== PF3D7_1105000 (Histone H4), Plasmodium falciparum ==

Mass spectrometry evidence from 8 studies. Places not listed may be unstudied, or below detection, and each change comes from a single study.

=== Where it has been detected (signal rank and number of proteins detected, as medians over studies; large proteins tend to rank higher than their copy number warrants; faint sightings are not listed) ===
* gametocytes — no. 1 of 4300 (1 study)
* asexual blood stage (Plasmodium falciparum with Homo sapiens) — no. 16 of 5900 (1 study)
* cultured cells — no. 14 of 3500 (3 studies, 7 to 15)
* cultured cells (Plasmodium falciparum with Homo sapiens) — no. 20 of 2500 (1 study)
* stage V gametocytes — no. 36 of 2300 (1 study)

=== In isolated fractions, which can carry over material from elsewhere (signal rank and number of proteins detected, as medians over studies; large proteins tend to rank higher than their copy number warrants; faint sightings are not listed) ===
* gametocytes, 25-35% sucrose fraction — no. 57 of 1600 (1 study)
* gametocytes, 35-45% sucrose fraction — no. 260 of 1700 (1 study)
* gametocytes, 45-60% sucrose fraction — no. 280 of 1700 (1 study)

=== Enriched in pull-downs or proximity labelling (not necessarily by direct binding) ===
* GFP-trap pull-downs from nuclear extract of mixed-stage asexual Plasmodium falciparum 3D7 parasites | PF3D7_1451200-GFP pull-down vs control beads | 2.2× (n=4)